Coro1a Coronin-1A in Mus musculus [O89053] (entries 1 to 239 of 479)

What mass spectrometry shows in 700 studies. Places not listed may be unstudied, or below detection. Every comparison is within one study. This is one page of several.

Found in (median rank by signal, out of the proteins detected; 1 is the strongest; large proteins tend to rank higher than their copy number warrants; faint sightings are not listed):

- spleen B cells — no. 10 of 5900 (2 studies, 9 to 12)
- spleen T cells — no. 8 of 3300 (1 study)
- naive CD8+ T cells — no. 11 of 4700 (2 studies, 10 to 12)
- T cells — no. 13 of 5100 (4 studies, 12 to 37)
- splenic CD4+ T cells — no. 8 of 1700 (1 study)
- spinal cord macrophages — no. 18 of 8400 (1 study)
- CD4+ T cells — no. 17 of 6100 (9 studies, middle half 15 to 28)
- blood myeloid cells — no. 17 of 6000 (1 study)
- bone marrow inflammatory monocytes — no. 18 of 6700 (1 study)
- activated B cells — no. 22 of 7800 (2 studies, 19 to 25)
- bone marrow monocytes — no. 16 of 4100 (1 study)
- splenic marginal zone B cells — no. 18 of 4900 (1 study)
- marginal zone B cells — no. 18 of 4900 (1 study)
- thymus — no. 28 of 7800 (3 studies, 27 to 35)
- AML cells — no. 25 of 5600 (1 study)
- naive CD4+ T cells — no. 20 of 3500 (4 studies, 9 to 41)
- induced regulatory T cells — no. 21 of 3800 (1 study)
- MutuDC cells — no. 28 of 6400 (1 study)
- blood basophils — no. 22 of 3700 (1 study)
- γδT17 cells — no. 29 of 6100 (1 study)
- T-cell blasts — no. 24 of 4100 (1 study)
- cytotoxic T cells — no. 31 of 6600 (5 studies, 28 to 41)
- spleen — no. 30 of 6100 (13 studies, middle half 26 to 110)
- B cells — no. 30 of 6000 (3 studies, 9 to 47)
- peritoneal exudate cells — no. 28 of 4700 (1 study)
- CD8+ T cells — no. 34 of 6500 (15 studies, middle half 26 to 98)
- J774A.1 cells (Mus musculus with Mycobacterium smegmatis) — no. 9 of 430 (1 study)
- activated splenocytes — no. 32 of 5000 (1 study)
- forearm bone — no. 36 of 6400 (1 study)
- J774A.1 cells — no. 26 of 3200 (2 studies, 11 to 41)
- monocytic MDSCs — no. 22 of 1900 (1 study)
- bone marrow pro/pre-B cells — no. 33 of 4200 (1 study)
- calvaria — no. 35 of 4600 (1 study)
- lung neutrophils — no. 34 of 4000 (2 studies, 28 to 40)
- pelvis — no. 43 of 6100 (1 study)
- lineage-negative bone marrow cells — no. 35 of 4000 (1 study)
- sublingual gland — no. 37 of 3900 (1 study)
- preosteoclasts — no. 46 of 5600 (1 study)
- bone marrow neutrophils — no. 44 of 3700 (4 studies, 17 to 62)
- natural killer cells — no. 48 of 4600 (2 studies, 27 to 70)
- Th2 cells — no. 62 of 7200 (2 studies, 48 to 76)
- pre-B cells — no. 40 of 3000 (2 studies, 22 to 59)
- lymph node T cells — no. 64 of 7000 (1 study)
- immortalized bone marrow-derived macrophages — no. 55 of 4400 (5 studies, 8 to 170)
- microglia — no. 63 of 5600 (10 studies, middle half 38 to 89)
- cultured microglia — no. 72 of 7000 (1 study)
- blood progenitor cells — no. 80 of 8300 (1 study)
- Hoxb8-derived neutrophils — no. 57 of 3900 (1 study)
- alveolar macrophages — no. 62 of 4000 (1 study)
- BMA3.1A7 cells — no. 74 of 5500 (1 study)
- RAW264.7 cells (Mus musculus with Streptococcus suis) — no. 55 of 2800 (1 study)
- activated CD4+ T cells — no. 77 of 4600 (2 studies, 58 to 96)
- bone marrow — no. 59 of 2600 (5 studies, 26 to 120)
- Hoxb8-FL cells — no. 59 of 2600 (1 study)
- leukemia stem cells — no. 92 of 6100 (2 studies, 41 to 140)
- RAW264.7 cells — no. 82 of 3800 (6 studies, 62 to 190)
- splenic red pulp macrophages — no. 110 of 6400 (1 study)
- activated T cells — no. 66 of 2300 (1 study)
- Hoxb8-derived macrophages — no. 100 of 5100 (2 studies, 64 to 140)
- fetal liver HSPCs — no. 86 of 3800 (1 study)
- mast cells — no. 110 of 6600 (1 study)
- immortalized macrophages — no. 84 of 3400 (2 studies, 19 to 150)
- femur — no. 100 of 3700 (2 studies, 45 to 160)
- Th17 cells — no. 120 of 4600 (2 studies, 55 to 180)
- dendritic cells — no. 42 of 560 (1 study)
- N9 microglia — no. 140 of 6300 (1 study)
- Hoxb8 progenitor cells — no. 150 of 4800 (1 study)
- bone marrow-derived dendritic cells — no. 120 of 2900 (2 studies, 60 to 180)
- hepatocellular carcinoma tumor — no. 76 of 1100 (1 study)
- bone marrow-derived macrophages — no. 140 of 3600 (13 studies, middle half 98 to 170)
- LSK hematopoietic stem and progenitor cells — no. 91 of 1500 (1 study)
- myeloid-derived suppressor cells — no. 45 of 340 (1 study)
- bone marrow-derived dendritic cells (Mus musculus with Murine coronavirus) — no. 130 of 2600 (1 study)
- BV-2 cells — no. 200 of 6000 (5 studies, 110 to 240)
- bone marrow myeloid cells — no. 44 of 300 (1 study)
- peritoneal mast cells — no. 180 of 4700 (1 study)
- cortical GFP-negative cells — no. 160 of 3900 (2 studies, 130 to 190)
- kidney abscess (Mus musculus with Staphylococcus aureus) — no. 120 of 2100 (1 study)
- preMegE bone marrow progenitors — no. 180 of 4200 (1 study)
- medial prefrontal cortex — no. 140 of 2400 (1 study)
- bone marrow stromal cells — no. 81 of 800 (1 study)
- prefrontal cortex — no. 220 of 5600 (4 studies, 140 to 240)
- Ba/F3 cells — no. 210 of 4900 (3 studies, 140 to 320)
- hematopoietic progenitor cells — no. 240 of 6600 (1 study)
- bone marrow-derived macrophages (Mus musculus with Mycobacterium avium) — no. 140 of 2100 (1 study)
- synovial fluid — no. 150 of 2000 (1 study)
- intestinal dendritic cells — no. 81 of 580 (1 study)
- hematopoietic stem cells — no. 140 of 1500 (3 studies, 60 to 180)
- abscess interface (Mus musculus with Staphylococcus aureus) — no. 180 of 2200 (1 study)
- hippocampus — no. 240 of 4100 (49 studies, middle half 190 to 330)
- forebrain — no. 270 of 4700 (2 studies, 180 to 360)
- cultured hippocampal neurons — no. 270 of 4400 (1 study)
- midbrain — no. 300 of 5100 (1 study)
- forebrain excitatory neurons — no. 300 of 4700 (1 study)
- saliva — no. 230 of 2700 (1 study)
- corpus callosum — no. 320 of 5100 (2 studies, 230 to 400)
- cochlea — no. 160 of 1300 (1 study)
- dorsal root ganglion macrophages — no. 200 of 1900 (1 study)
- frontal cortex — no. 300 of 4200 (3 studies, 250 to 430)
- IMG microglial cells — no. 420 of 7700 (2 studies, 310 to 540)
- peripheral nerve — no. 260 of 2900 (1 study)
- motor cortex — no. 220 of 2100 (1 study)
- primary neurons — no. 350 of 5000 (2 studies, 310 to 390)
- cortex — no. 250 of 2500 (5 studies, 99 to 280)
- submandibular gland — no. 310 of 3900 (1 study)
- thalamus — no. 360 of 5200 (2 studies, 350 to 370)
- subcutaneous white adipose tissue — no. 400 of 6100 (3 studies, 340 to 850)
- inhibitory forebrain neurons — no. 320 of 3800 (1 study)
- PMJ2-R cells — no. 99 of 370 (1 study)
- macrophages — no. 380 of 5500 (2 studies, 320 to 450)
- brain — no. 350 of 4400 (47 studies, middle half 200 to 520)
- gonadal white adipocytes — no. 460 of 7600 (1 study)
- cerebral cortex — no. 360 of 4400 (16 studies, middle half 210 to 500)
- colon (Mus musculus with Citrobacter rodentium) — no. 370 of 4700 (1 study)
- striatum — no. 380 of 4700 (11 studies, middle half 310 to 440)
- aortic root — no. 280 of 2400 (1 study)
- lung — no. 400 of 5000 (21 studies, middle half 220 to 540)
- cortico-hippocampal neurons — no. 360 of 3800 (1 study)
- liver-recruited macrophages — no. 410 of 4600 (1 study)
- osteoclasts — no. 350 of 3400 (1 study)
- hippocampal neurons — no. 550 of 7300 (2 studies, 440 to 650)
- epididymal white adipose tissue — no. 480 of 4800 (5 studies, 330 to 1000)
- bronchoalveolar lavage fluid — no. 320 of 1900 (2 studies, 200 to 430)
- cortical neurons — no. 530 of 5200 (8 studies, middle half 420 to 630)
- lung tumor — no. 520 of 5000 (2 studies, 220 to 820)
- circle of Willis — no. 480 of 4000 (1 study)
- ileum (Mus musculus with Schistosoma mansoni) — no. 250 of 1100 (1 study)
- dentate gyrus granule cell layer — no. 480 of 3700 (1 study)
- ileum — no. 310 of 1600 (3 studies, 250 to 400)
- hippocampal CA pyramidal cell layer — no. 490 of 3800 (1 study)
- Purkinje cells — no. 410 of 2600 (1 study)
- cortical thymic epithelial cells — no. 440 of 2900 (1 study)
- colon — no. 480 of 3400 (11 studies, middle half 350 to 660)
- visceral adipose tissue — no. 650 of 6300 (2 studies, 470 to 830)
- neuroblastoma tumor — no. 750 of 8200 (2 studies, 590 to 910)
- pancreatic ductal adenocarcinoma xenograft (Homo sapiens with Mus musculus) — no. 440 of 2800 (1 study)
- dorsal root ganglion — no. 760 of 7900 (3 studies, 760 to 1000)
- caudate putamen — no. 330 of 1500 (1 study)
- olfactory bulb — no. 530 of 3600 (3 studies, 460 to 660)
- cecum — no. 570 of 4200 (1 study)
- cortical neurons (Mus musculus with West Nile virus) — no. 640 of 4800 (1 study)
- cecal contents (microbial community with Mus musculus) — no. 400 of 1800 (1 study)
- nucleus accumbens — no. 390 of 1700 (4 studies, 340 to 420)
- dentate gyrus — no. 590 of 3800 (2 studies, 220 to 970)
- intestine — no. 750 of 6000 (4 studies, 240 to 2200)
- preCFU-E bone marrow progenitors — no. 650 of 4400 (1 study)
- small intestine — no. 700 of 5200 (3 studies, 450 to 1400)
- intestinal crypts — no. 630 of 4100 (1 study)
- jejunum — no. 730 of 5400 (3 studies, 550 to 1900)
- paw skin — no. 850 of 6900 (2 studies, 530 to 1200)
- sciatic nerve — no. 760 of 5500 (6 studies, 310 to 1200)
- subcutaneous adipose tissue — no. 870 of 6200 (2 studies, 330 to 1400)
- hypothalamus — no. 690 of 3900 (9 studies, middle half 500 to 800)
- diaphragm — no. 890 of 6100 (1 study)
- right atrium — no. 850 of 5500 (2 studies, 800 to 900)
- distal colon — no. 900 of 6000 (1 study)
- lung endothelial cells — no. 360 of 900 (1 study)
- ventral tegmental area — no. 680 of 3200 (1 study)
- proximal colon — no. 940 of 5900 (1 study)
- medial forebrain bundle — no. 470 of 1500 (1 study)
- cortical astrocytes — no. 1000 of 6500 (1 study)
- brainstem — no. 900 of 5000 (2 studies, 820 to 970)
- cerebellum — no. 780 of 3600 (11 studies, middle half 640 to 840)
- mixed forebrain culture — no. 760 of 3300 (1 study)
- spermatogonia — no. 1000 of 5900 (2 studies, 680 to 1400)
- ventral mesencephalon — no. 520 of 1500 (1 study)
- hippocampal slice culture — no. 580 of 1800 (1 study)
- mammary xenograft tumor (Homo sapiens with Mus musculus) — no. 1200 of 8100 (1 study)
- thoracic aorta — no. 1200 of 7900 (1 study)
- aortic arch — no. 620 of 1900 (2 studies, 600 to 630)
- kidney (Mus musculus with Mouse kidney parvovirus) — no. 660 of 2100 (1 study)
- blood serum — no. 410 of 790 (2 studies, 200 to 620)
- muscle — no. 860 of 3500 (1 study)
- ascites — no. 560 of 1500 (2 studies, 510 to 610)
- embryonic cerebral cortex — no. 1200 of 6200 (2 studies, 1100 to 1200)
- gonadal adipose tissue — no. 1200 of 6400 (1 study)
- spinal cord — no. 860 of 3300 (6 studies, 580 to 980)
- cecal submucosal edema — no. 720 of 2100 (1 study)
- tendon — no. 970 of 3000 (2 studies, 670 to 1300)
- left atrium — no. 1300 of 5300 (2 studies, 1200 to 1400)
- adipose tissue — no. 1500 of 6500 (1 study)
- tibialis anterior muscle — no. 530 of 820 (1 study)
- colon epithelial cells — no. 1400 of 5800 (4 studies, 1200 to 1600)
- peritoneal macrophages — no. 1500 of 6800 (1 study)
- colonic mucus — no. 720 of 1500 (1 study)
- gastric epithelial cells — no. 1200 of 4400 (1 study)
- pancreatic islets — no. 1400 of 5700 (4 studies, 540 to 4900)
- skin — no. 980 of 2600 (4 studies, 380 to 2100)
- stomach — no. 1700 of 7700 (3 studies, 1100 to 2500)
- kidney — no. 1500 of 5800 (19 studies, middle half 1400 to 2100)
- blood plasma — no. 710 of 1200 (4 studies, 400 to 920)
- ovary — no. 1700 of 6900 (2 studies, 1400 to 1900)
- back skin — no. 1200 of 3600 (1 study)
- pancreas — no. 1800 of 7400 (2 studies, 1600 to 2000)
- trachea — no. 740 of 1300 (1 study)
- astrocytes — no. 1700 of 6800 (2 studies, 1000 to 2400)
- hippocampal graft (Homo sapiens with Mus musculus) — no. 1900 of 7600 (1 study)
- forepaw — no. 1300 of 3500 (1 study)
- heart left ventricle — no. 1500 of 4600 (4 studies, 1300 to 2000)
- intestinal epithelial cells — no. 2000 of 7300 (1 study)
- right ventricle — no. 1600 of 4800 (4 studies, 1000 to 2100)
- small intestine epithelium — no. 1500 of 4200 (2 studies, 1200 to 1800)
- ear dermis — no. 1100 of 2000 (1 study)
- large intestine — no. 2100 of 7300 (1 study)
- kidney glomerulus — no. 2300 of 8800 (1 study)
- heart infarct border zone — no. 1300 of 2900 (1 study)
- liver sinusoidal endothelial cells — no. 2000 of 6500 (1 study)
- back skin dermis — no. 1100 of 1900 (1 study)
- glomeruli — no. 2600 of 9700 (1 study)
- aorta — no. 1600 of 4000 (4 studies, 980 to 2200)
- neural retina — no. 2100 of 6200 (2 studies, 1900 to 2200)
- liver — no. 1900 of 5200 (71 studies, middle half 1500 to 2300)
- embryonic fibroblasts — no. 2100 of 6400 (5 studies, 1200 to 5200)
- cerebrospinal fluid — no. 1400 of 2800 (1 study)
- mesangial cells — no. 1600 of 3500 (1 study)
- brain endothelial cells — no. 1800 of 4300 (5 studies, 770 to 2600)
- left ventricle — no. 1900 of 4800 (5 studies, 1300 to 2500)
- triceps brachii muscle — no. 1200 of 2000 (1 study)
- Neuro-2a cells — no. 2300 of 6900 (3 studies, 1400 to 3800)
- neocortex — no. 2000 of 5100 (1 study)
- cortical cultures (Mus musculus with Human alphaherpesvirus 1) — no. 1800 of 4100 (1 study)
- heart — no. 1900 of 4300 (26 studies, middle half 1500 to 2100)
- retina — no. 1900 of 4500 (9 studies, middle half 1800 to 2100)
- MH22a cells — no. 2300 of 6300 (1 study)
- urine — no. 1300 of 2000 (1 study)
- cortical cultures — no. 1600 of 2700 (2 studies, 610 to 2500)
- glomerulus — no. 2000 of 4200 (5 studies, 1400 to 3100)
- soleus muscle — no. 2100 of 4800 (5 studies, 1500 to 3100)
- brown adipose tissue — no. 2100 of 4700 (7 studies, 560 to 2500)
- embryo head — no. 2700 of 7400 (1 study)
- skeletal muscle — no. 2200 of 4200 (6 studies, 940 to 2700)
- podocytes — no. 2100 of 3500 (1 study)
- testis — no. 3100 of 7800 (4 studies, 2100 to 3300)
- gastrocnemius muscle — no. 2300 of 4100 (3 studies, 1700 to 3400)
- cardiac outflow tract — no. 3000 of 6200 (1 study)
- quadriceps muscle — no. 2500 of 4200 (2 studies, 1500 to 3500)
- cardiomyocytes — no. 3200 of 5500 (1 study)
- posterior presomitic mesoderm — no. 3800 of 7400 (1 study)
- neural progenitor cells — no. 3000 of 4600 (2 studies, 1600 to 4500)